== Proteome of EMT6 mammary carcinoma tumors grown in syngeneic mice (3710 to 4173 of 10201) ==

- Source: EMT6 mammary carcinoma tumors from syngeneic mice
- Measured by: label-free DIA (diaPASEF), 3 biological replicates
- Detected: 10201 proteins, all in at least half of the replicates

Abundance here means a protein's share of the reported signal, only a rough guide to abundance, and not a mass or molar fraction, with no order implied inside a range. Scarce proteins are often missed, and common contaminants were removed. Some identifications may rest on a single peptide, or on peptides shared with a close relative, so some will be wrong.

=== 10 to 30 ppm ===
Symbol,Protein name
Aars2,"Alanine--tRNA ligase, mitochondrial"
Abhd6,Monoacylglycerol lipase ABHD6
Abitram,Protein Abitram
Acad10,Acyl-CoA dehydrogenase family member 10
Acbd5,Acyl-CoA-binding domain-containing protein 5
Acot13,Acyl-coenzyme A thioesterase 13
Acss2,"Acetyl-coenzyme A synthetase, cytoplasmic"
Acyp1,Acylphosphatase-1
Adissp,Adipose-secreted signaling protein
Adnp,Activity-dependent neuroprotector homeobox protein
Ado,2-aminoethanethiol dioxygenase
Agfg1,Arf-GAP domain and FG repeat-containing protein 1
Ahr,Aryl hydrocarbon receptor
Aida,"Axin interactor, dorsalization-associated protein"
Akr1e2,"1,5-anhydro-D-fructose reductase"
Aldh6a1,"Methylmalonate-semialdehyde/malonate-semialdehyde dehydrogenase [acylating], mitochondrial"
Alg12,"Dol-P-Man:Man(7)GlcNAc(2)-PP-Dol alpha-1,6-mannosyltransferase"
Alkbh5,RNA demethylase ALKBH5
Amdhd2,N-acetylglucosamine-6-phosphate deacetylase
Anapc5,Anaphase-promoting complex subunit 5
Anln,Anillin
Anxa8,Annexin A8
Ap1s2,AP-1 complex subunit sigma-2
Aph1a,Gamma-secretase subunit APH-1A
Apod,Apolipoprotein D
Arhgap23,Rho GTPase-activating protein 23
Arhgef15,Rho guanine nucleotide exchange factor 15
Arid1a,AT-rich interactive domain-containing protein 1A
Arid1b,AT-rich interactive domain-containing protein 1B
Arln,Sarcoplasmic/endoplasmic reticulum calcium ATPase regulator ARLN
Armc8,Armadillo repeat-containing protein 8
Armh3,Armadillo-like helical domain-containing protein 3
Ascc3,Activating signal cointegrator 1 complex subunit 3
Atp11a,Phospholipid-transporting ATPase IH
Atp2c1,Calcium-transporting ATPase type 2C member 1
Atp6v0a2,V-type proton ATPase 116 kDa subunit a 2
Atp8b2,Phospholipid-transporting ATPase ID
Bag5,BAG family molecular chaperone regulator 5
Baz1a,Bromodomain adjacent to zinc finger domain protein 1A
Bcap29,B-cell receptor-associated protein 29
Bcar1,Breast cancer anti-estrogen resistance protein 1
Bckdhb,"2-oxoisovalerate dehydrogenase subunit beta, mitochondrial"
Bcl7b,B-cell CLL/lymphoma 7 protein family member B
Bcs1l,Mitochondrial chaperone BCS1
Bicd1,Protein bicaudal D homolog 1
Bpnt1,"3'(2'),5'-bisphosphate nucleotidase 1"
Brcc3,Lys-63-specific deubiquitinase BRCC36
Btrc,F-box/WD repeat-containing protein 1A
Cabs1,Calcium-binding and spermatid-specific protein 1
Cant1,Soluble calcium-activated nucleotidase 1
Casp12,Caspase-12
Cbl,E3 ubiquitin-protein ligase CBL
Ccdc102a,Coiled-coil domain-containing protein 102A
Ccdc134,Coiled-coil domain-containing protein 134
Ccdc186,Coiled-coil domain-containing protein 186
Ccnk,Cyclin-K
Cd2ap,CD2-associated protein
Cd48,CD48 antigen
Cd74,H-2 class II histocompatibility antigen gamma chain
Cdc73,Parafibromin
Cdk11b,Cyclin-dependent kinase 11B
Cdk2ap1/Cdk2ap2,Cyclin-dependent kinase 2-associated protein 1
Cdk7,Cyclin-dependent kinase 7
Cdkal1,Threonylcarbamoyladenosine tRNA methylthiotransferase
Cep63,Centrosomal protein of 63 kDa
Chchd4,Mitochondrial intermembrane space import and assembly protein 40
Chid1,Chitinase domain-containing protein 1
Chm,Rab proteins geranylgeranyltransferase component A 1
Chmp2b,Charged multivesicular body protein 2b
Chst14,Carbohydrate sulfotransferase 14
Cip2a,Protein CIP2A
Cit,Citron Rho-interacting kinase
Cks1b,Cyclin-dependent kinases regulatory subunit 1
Clec12a,C-type lectin domain family 12 member A
Clec2d,C-type lectin domain family 2 member D
Cnot3,CCR4-NOT transcription complex subunit 3
Cnot7,CCR4-NOT transcription complex subunit 7
Coa7,Cytochrome c oxidase assembly factor 7
Cog3,Conserved oligomeric Golgi complex subunit 3
Col16a1,Collagen alpha-1(XVI) chain
Commd5,COMM domain-containing protein 5
Commd7,COMM domain-containing protein 7
Commd8,COMM domain-containing protein 8
Copz2,Coatomer subunit zeta-2
Coq6,"Ubiquinone biosynthesis monooxygenase COQ6, mitochondrial"
Coq8b,"Atypical kinase COQ8B, mitochondrial"
Crbn,Protein cereblon
Creb1,Cyclic AMP-responsive element-binding protein 1
Cryz,Quinone oxidoreductase
Csad,Cysteine sulfinic acid decarboxylase
Csnk1g3,Casein kinase I isoform gamma-3
Csrp2,Cysteine and glycine-rich protein 2
Ctse,Cathepsin E
Cul3,Cullin-3
Cwc15,Spliceosome-associated protein CWC15 homolog
Cwc27,Spliceosome-associated protein CWC27 homolog
Cwf19l1,CWF19-like protein 1
Cyp1b1,Cytochrome P450 1B1
Daglb,Diacylglycerol lipase-beta
Dcaf13,DDB1- and CUL4-associated factor 13
Ddhd2,Triacylglycerol hydrolase DDHD2
Ddx20,Probable ATP-dependent RNA helicase DDX20
Ddx41,Probable ATP-dependent RNA helicase DDX41
Dennd4c,DENN domain-containing protein 4C
Dgat1,Diacylglycerol O-acyltransferase 1
Dhrs3,Short-chain dehydrogenase/reductase 3
Dhx30,ATP-dependent RNA helicase DHX30
Dhx36,ATP-dependent DNA/RNA helicase DHX36
Dhx57,Putative ATP-dependent RNA helicase DHX57
Diaph2,Protein diaphanous homolog 2
Dmac2,Distal membrane-arm assembly complex protein 2
Dmap1,DNA methyltransferase 1-associated protein 1
Dmd,Dystrophin
Dmxl1,DmX-like protein 1
Dnaaf10,Dynein axonemal assembly factor 10
Dnaaf5,Dynein axonemal assembly factor 5
Dnah3,Dynein axonemal heavy chain 3
Dnajb12,DnaJ homolog subfamily B member 12
Dnajc9,DnaJ homolog subfamily C member 9
Dock1,Dedicator of cytokinesis protein 1
Dock5,Dedicator of cytokinesis protein 5
Dok3,Docking protein 3
Dph1,2-(3-amino-3-carboxypropyl)histidine synthase subunit 1
Dus3l,tRNA-dihydrouridine(47) synthase [NAD(P)(+)]-like
Edf1,Endothelial differentiation-related factor 1
Eef1akmt1,EEF1A lysine methyltransferase 1
Eefsec,Selenocysteine-specific elongation factor
Eif2d,Eukaryotic translation initiation factor 2D
Elac2,Zinc phosphodiesterase ELAC protein 2
Elp4,Elongator complex protein 4
Eml4,Echinoderm microtubule-associated protein-like 4
Eny2,Transcription and mRNA export factor ENY2
Epb41l1,Band 4.1-like protein 1
Epb41l3,Band 4.1-like protein 3
Epdr1,Mammalian ependymin-related protein 1
Epha2,Ephrin type-A receptor 2
Eps8,Epidermal growth factor receptor kinase substrate 8
Eps8l2,Epidermal growth factor receptor kinase substrate 8-like protein 2
Eri3,ERI1 exoribonuclease 3
Esf1,ESF1 homolog
Exoc2,Exocyst complex component 2
Exoc8,Exocyst complex component 8
Exosc10,Exosome complex component 10
Extl3,Exostosin-like 3
Fam114a1,Protein Noxp20
Fam177a1,Protein FAM177A1
Fam3a,Protein FAM3A
Fam83h,Protein FAM83H
Fbxo22,F-box only protein 22
Fdft1,Squalene synthase
Fdx1,"Adrenodoxin, mitochondrial"
Flad1,FAD synthase
Fmo5,Flavin-containing monooxygenase 5
Fnbp1l,Formin-binding protein 1-like
Fut11,GDP-fucose protein O-fucosyltransferase 4
Fxyd5,FXYD domain-containing ion transport regulator 5
Gabarapl1,Gamma-aminobutyric acid receptor-associated protein-like 1
Gabpa,GA-binding protein alpha chain
Gatad2a,Transcriptional repressor p66 alpha
Gcc1,GRIP and coiled-coil domain-containing protein 1
Gfap,Glial fibrillary acidic protein
Git2,ARF GTPase-activating protein GIT2
Gla,Alpha-galactosidase A
Gmfb,Glia maturation factor beta
Gnpda2,Glucosamine-6-phosphate deaminase 2
Golm1,Golgi membrane protein 1
Gpt2,Alanine aminotransferase 2
Gramd4,GRAM domain-containing protein 4
Grn,Progranulin
Gsk3a,Glycogen synthase kinase-3 alpha
Gstz1,Maleylacetoacetate isomerase
Guk1,Guanylate kinase
H2-Aa,"H-2 class II histocompatibility antigen, A-D alpha chain"
H2-Q10,"H-2 class I histocompatibility antigen, Q10 alpha chain"
H2-Q7,"H-2 class I histocompatibility antigen, Q7 alpha chain"
Hal,Histidine ammonia-lyase
Hars2,"Histidine--tRNA ligase, mitochondrial"
Hbs1l,HBS1-like protein
Hck,Tyrosine-protein kinase HCK
Hdac2,Histone deacetylase 2
Hdhd2,Haloacid dehalogenase-like hydrolase domain-containing protein 2
Heatr5a,HEAT repeat-containing protein 5A
Hectd3,E3 ubiquitin-protein ligase HECTD3
Hras,GTPase HRas
Hs2st1,Heparan sulfate 2-O-sulfotransferase 1
Hsd11b1,11-beta-hydroxysteroid dehydrogenase 1
Htatsf1,17S U2 SnRNP complex component HTATSF1
Hypk,Huntingtin-interacting protein K
Ifit3,Interferon-induced protein with tetratricopeptide repeats 3
Ikbkg,NF-kappa-B essential modulator
Imp3,U3 small nucleolar ribonucleoprotein protein IMP3
Inpp5k,Inositol polyphosphate 5-phosphatase K
Inppl1,"Phosphatidylinositol 3,4,5-trisphosphate 5-phosphatase 2"
Ints10,Integrator complex subunit 10
Ints14,Integrator complex subunit 14
Ints4,Integrator complex subunit 4
Ints6,Integrator complex subunit 6
Itga2,Integrin alpha-2
Kank3,KN motif and ankyrin repeat domain-containing protein 3
Kct2,Keratinocyte-associated transmembrane protein 2
Kirrel1,Kin of IRRE-like protein 1
Kntc1,Kinetochore-associated protein 1
L2hgdh,"L-2-hydroxyglutarate dehydrogenase, mitochondrial"
Lactb2,Endoribonuclease LACTB2
Las1l,Ribosomal biogenesis protein LAS1L
Lemd3,Inner nuclear membrane protein Man1
Limd2,LIM domain-containing protein 2
Lipa,Lysosomal acid lipase/cholesteryl ester hydrolase
Lpgat1,Acyl-CoA:lysophosphatidylglycerol acyltransferase 1
Lrch3,DISP complex protein LRCH3
Lrch4,Leucine-rich repeat and calponin homology domain-containing protein 4
Lrrc8a,Volume-regulated anion channel subunit LRRC8A
Lrrc8c,Volume-regulated anion channel subunit LRRC8C
Lrrc8d,Volume-regulated anion channel subunit LRRC8D
Lsg1,Large subunit GTPase 1 homolog
Ltn1,E3 ubiquitin-protein ligase listerin
Mad1l1,Mitotic spindle assembly checkpoint protein MAD1
Man2a2,Alpha-mannosidase 2x
Mark3,MAP/microtubule affinity-regulating kinase 3
Marveld1,MARVEL domain-containing protein 1
Mbd2,Methyl-CpG-binding domain protein 2
Mbd3,Methyl-CpG-binding domain protein 3
Mcat,"Malonyl-CoA-acyl carrier protein transacylase, mitochondrial"
Mcfd2,Multiple coagulation factor deficiency protein 2 homolog
Mcmbp,Mini-chromosome maintenance complex-binding protein
Mcub,"Calcium uniporter regulatory subunit MCUb, mitochondrial"
Med17,Mediator of RNA polymerase II transcription subunit 17
Mfap1a/Mfap1b,Microfibrillar-associated protein 1A
Micu2,"Calcium uptake protein 2, mitochondrial"
Mien1,Migration and invasion enhancer 1
Mprip,Myosin phosphatase Rho-interacting protein
Mrc2,C-type mannose receptor 2
Mrpl11,Large ribosomal subunit protein uL11m
Mrpl13,Large ribosomal subunit protein uL13m
Mrpl14,Large ribosomal subunit protein uL14m
Mrpl19,Large ribosomal subunit protein bL19m
Mrpl2,Large ribosomal subunit protein uL2m
Mrpl4,Large ribosomal subunit protein uL4m
Mrpl45,Large ribosomal subunit protein mL45
Mrpl49,Large ribosomal subunit protein mL49
Mrps11,Small ribosomal subunit protein uS11m
Mrps17,Small ribosomal subunit protein uS17m
Mrps28,Small ribosomal subunit protein bS1m
Mrps35,Small ribosomal subunit protein mS35
Mrps7,Small ribosomal subunit protein uS7m
Msi2,RNA-binding protein Musashi homolog 2
Mt2,Metallothionein-2
Mtatp6,ATP synthase F(0) complex subunit a
Mtmr3,"Phosphatidylinositol-3,5-bisphosphate 3-phosphatase MTMR3"
Mtnd5,NADH-ubiquinone oxidoreductase chain 5
Mxra7,Matrix-remodeling-associated protein 7
Myl1,"Myosin light chain 1/3, skeletal muscle isoform"
Myo1d,Unconventional myosin-Id
Nadk,NAD kinase
Napsa,Napsin-A
Ncaph,Condensin complex subunit 2
Ncdn,Neurochondrin
Ndufaf3,NADH dehydrogenase [ubiquinone] 1 alpha subcomplex assembly factor 3
Nedd8,Ubiquitin-like protein NEDD8
Nelfa,Negative elongation factor A
Nelfcd,Negative elongation factor D
Nemp1,Nuclear envelope integral membrane protein 1
Nfam1,NFAT activation molecule 1
Nfkb1,Nuclear factor NF-kappa-B p105 subunit
Nfs1,Cysteine desulfurase
Nfyb,Nuclear transcription factor Y subunit beta
Nipbl,Nipped-B-like protein
Nlrx1,NLR family member X1
Nmd3,60S ribosomal export protein NMD3
Nt5c3b,7-methylguanosine phosphate-specific 5'-nucleotidase
Nudt2,Bis(5'-nucleosyl)-tetraphosphatase [asymmetrical]
Numbl,Numb-like protein
Nvl,Nuclear valosin-containing protein-like
Oasl2,2'-5'-oligoadenylate synthase-like protein 2
Odr4,Protein odr-4 homolog
Ogfr,Opioid growth factor receptor
Ormdl2,ORM1-like protein 2
P01801,Ig heavy chain V-III region J606
P2rx7,P2X purinoceptor 7
Padi4,Protein-arginine deiminase type-4
Pak1ip1,p21-activated protein kinase-interacting protein 1
Pard3,Partitioning defective 3 homolog
Parp12,Protein mono-ADP-ribosyltransferase PARP12
Pde3a,"cGMP-inhibited 3',5'-cyclic phosphodiesterase 3A"
Pecam1,Platelet endothelial cell adhesion molecule
Pelo,Protein pelota homolog
Pgs1,"CDP-diacylglycerol--glycerol-3-phosphate 3-phosphatidyltransferase, mitochondrial"
Phldb1,Pleckstrin homology-like domain family B member 1
Piezo1,Piezo-type mechanosensitive ion channel component 1
Pigb,"GPI alpha-1,2-mannosyltransferase 3"
Pih1d1,PIH1 domain-containing protein 1
Pik3c3,Phosphatidylinositol 3-kinase catalytic subunit type 3
Pip4p1,"Type 1 phosphatidylinositol 4,5-bisphosphate 4-phosphatase"
Pld2,Phospholipase D2
Plpp1,Phospholipid phosphatase 1
Plxna4,Plexin-A4
Pogz,Pogo transposable element with ZNF domain
Pold1,DNA polymerase delta catalytic subunit
Poldip3,Polymerase delta-interacting protein 3
Polr1a,DNA-directed RNA polymerase I subunit RPA1
Polr2g,DNA-directed RNA polymerase II subunit RPB7
Ppox,Protoporphyrinogen oxidase
Ppp1r13l,RelA-associated inhibitor
Ppp1r8,Nuclear inhibitor of protein phosphatase 1
Prkab1,5'-AMP-activated protein kinase subunit beta-1
Prkab2,5'-AMP-activated protein kinase subunit beta-2
Prmt3,Protein arginine N-methyltransferase 3
Prune2,Protein prune homolog 2
Psmf1,Proteasome inhibitor PI31 subunit
Ptdss1,Phosphatidylserine synthase 1
Pter,N-acetyltaurine hydrolase
Ptgr2,Prostaglandin reductase 2
Ptk2b,Protein-tyrosine kinase 2-beta
Ptpre,Receptor-type tyrosine-protein phosphatase epsilon
Pus1,Pseudouridylate synthase 1 homolog
Pwwp2b,PWWP domain-containing protein 2B
Q91V76,Ester hydrolase C11orf54 homolog
Qpctl,Glutaminyl-peptide cyclotransferase-like protein
Qsox2,Sulfhydryl oxidase 2
Qtrt1,Queuine tRNA-ribosyltransferase catalytic subunit 1
Rab23,Ras-related protein Rab-23
Rab33b,Ras-related protein Rab-33B
Rabep1,Rab GTPase-binding effector protein 1
Rabgap1,Rab GTPase-activating protein 1
Rabgap1l,Rab GTPase-activating protein 1-like
Rabggtb,Geranylgeranyl transferase type-2 subunit beta
Rabif,Guanine nucleotide exchange factor MSS4
Rbm10,RNA-binding protein 10
Rbp4,Retinol-binding protein 4
Rcl1,RNA 3'-terminal phosphate cyclase-like protein
Retreg3,Reticulophagy regulator 3
Rfk,Riboflavin kinase
Rgs12,Regulator of G-protein signaling 12
Rhob,Rho-related GTP-binding protein RhoB
Ring1,E3 ubiquitin-protein ligase RING1
Ripk3,Receptor-interacting serine/threonine-protein kinase 3
Ripor1,Rho family-interacting cell polarization regulator 1
Rmc1,Regulator of MON1-CCZ1 complex
Rnf14,E3 ubiquitin-protein ligase RNF14
Rnf20,E3 ubiquitin-protein ligase BRE1A
Rnf40,E3 ubiquitin-protein ligase BRE1B
Rock1,Rho-associated protein kinase 1
Rpl37,Large ribosomal subunit protein eL37
Rpp40,Ribonuclease P protein subunit p40
Rps6kc1,Ribosomal protein S6 kinase delta-1
Rrp1b,Ribosomal RNA processing protein 1 homolog B
Rtf1,RNA polymerase-associated protein RTF1 homolog
Runx2,Runt-related transcription factor 2
Rwdd1,RWD domain-containing protein 1
Rwdd4,RWD domain-containing protein 4
Sap30bp,SAP30-binding protein
Sar1a,Small COPII coat GTPase SAR1A
Scn8a,Sodium channel protein type 8 subunit alpha
Sco2,"Protein SCO2 homolog, mitochondrial"
Scrn1,Secernin-1
Sec16a,Protein transport protein Sec16A
Sec24a,Protein transport protein Sec24A
Selenon,Selenoprotein N
Serinc3,Serine incorporator 3
Sh3glb2,Endophilin-B2
Shmt1,"Serine hydroxymethyltransferase, cytosolic"
Shtn1,Shootin-1
Skap2,Src kinase-associated phosphoprotein 2
Slc12a2,Solute carrier family 12 member 2
Slc25a30,Kidney mitochondrial carrier protein 1
Slc38a10,Solute carrier family 38 member 10
Slc38a2,Sodium-coupled neutral amino acid symporter 2
Slc39a13,Zinc transporter ZIP13
Slc4a2,Anion exchange protein 2
Slc4a7,Sodium bicarbonate cotransporter 3
Slc7a6,Y+L amino acid transporter 2
Slfn1,Schlafen family member 1
Smg7,Nonsense-mediated mRNA decay factor SMG7
Snap29,Synaptosomal-associated protein 29
Snx13,Sorting nexin-13
Spag7,Sperm-associated antigen 7
Spart,Spartin
Spryd7,SPRY domain-containing protein 7
Srgap2,SLIT-ROBO Rho GTPase-activating protein 2
St3gal2,"CMP-N-acetylneuraminate-beta-galactosamide-alpha-2,3-sialyltransferase 2"
Stam,Signal transducing adapter molecule 1
Stam2,Signal transducing adapter molecule 2
Steap4,Metalloreductase STEAP4
Stfa1,Stefin-1
Stim2,Stromal interaction molecule 2
Stk38l,Serine/threonine-protein kinase 38-like
Ston1,Stonin-1
Stx2,Syntaxin-2
Stx6,Syntaxin-6
Sumo3,Small ubiquitin-related modifier 3
Suox,"Sulfite oxidase, mitochondrial"
Supt4h1a/Supt4h1b,Transcription elongation factor SPT4-A
Syf2,Pre-mRNA-splicing factor SYF2
Syne3,Nesprin-3
Synpo,Synaptopodin
Tab1,TGF-beta-activated kinase 1 and MAP3K7-binding protein 1
Tacc1,Transforming acidic coiled-coil-containing protein 1
Taf9,Transcription initiation factor TFIID subunit 9
Tax1bp1,Tax1-binding protein 1 homolog
Tbc1d10a,TBC1 domain family member 10A
Tbc1d22a,TBC1 domain family member 22A
Tbc1d5,TBC1 domain family member 5
Tbc1d8b,TBC1 domain family member 8B
Tbce,Tubulin-specific chaperone E
Tbrg1,Transforming growth factor beta regulator 1
Tcn2,Transcobalamin-2
Tex10,Testis-expressed protein 10
Tfam,"Transcription factor A, mitochondrial"
Tfip11,Tuftelin-interacting protein 11
Thoc7,THO complex subunit 7 homolog
Timm29,Mitochondrial import inner membrane translocase subunit Tim29
Timp2,Metalloproteinase inhibitor 2
Tmc4,Voltage-gated chloride channel TMC4
Tmem123,Porimin
Tmem131l,Transmembrane protein 131-like
Tmem254,Transmembrane protein 254
Tmprss6,Transmembrane protease serine 6
Tnfaip8,Tumor necrosis factor alpha-induced protein 8
Tns2,Tensin-2
Toe1,Target of EGR1 protein 1
Tomm5,Mitochondrial import receptor subunit TOM5 homolog
Tor1aip2,Torsin-1A-interacting protein 2
Tp53bp1,TP53-binding protein 1
Tpcn1,Two pore calcium channel protein 1
Tpst2,Protein-tyrosine sulfotransferase 2
Trappc2l,Trafficking protein particle complex subunit 2-like protein
Trappc6b,Trafficking protein particle complex subunit 6B
Trmt10c,tRNA methyltransferase 10 homolog C
Trmt61a,tRNA (adenine(58)-N(1))-methyltransferase catalytic subunit TRMT61A
Tsc22d1,TSC22 domain family protein 1
Tspan14,Tetraspanin-14
Ttc27,Tetratricopeptide repeat protein 27
Tubgcp2,Gamma-tubulin complex component 2
Tubgcp3,Gamma-tubulin complex component 3
Ubac2,Ubiquitin-associated domain-containing protein 2
Ube2h,Ubiquitin-conjugating enzyme E2 H
Ube2j1,Ubiquitin-conjugating enzyme E2 J1
Ube2t,Ubiquitin-conjugating enzyme E2 T
Ube4a,Ubiquitin conjugation factor E4 A
Ublcp1,Ubiquitin-like domain-containing CTD phosphatase 1
Ubqln4,Ubiquilin-4
Ubr2,E3 ubiquitin-protein ligase UBR2
Uckl1,Uridine-cytidine kinase-like 1
Usp15,Ubiquitin carboxyl-terminal hydrolase 15
Vps18,Vacuolar protein sorting-associated protein 18 homolog
Vps26c,Vacuolar protein sorting-associated protein 26C
Vps41,Vacuolar protein sorting-associated protein 41 homolog
Vps52,Vacuolar protein sorting-associated protein 52 homolog
Vti1a,Vesicle transport through interaction with t-SNAREs homolog 1A
Vwa1,von Willebrand factor A domain-containing protein 1
Vwa8,von Willebrand factor A domain-containing protein 8
Wbp11,WW domain-binding protein 11
Wbp2,WW domain-binding protein 2
Wdhd1,WD repeat and HMG-box DNA-binding protein 1
Xpo4,Exportin-4
Xrn1,5'-3' exoribonuclease 1
Yars2,"Tyrosine--tRNA ligase, mitochondrial"
Yif1b,Protein YIF1B
Yrdc,Threonylcarbamoyl-AMP synthase
Zbtb11,Zinc finger and BTB domain-containing protein 11
Zftraf1,Zinc finger TRAF-type-containing protein 1
Zng1,Zinc-regulated GTPase metalloprotein activator 1
Zxdc,Zinc finger protein ZXDC
Zzef1,Zinc finger ZZ-type and EF-hand domain-containing protein 1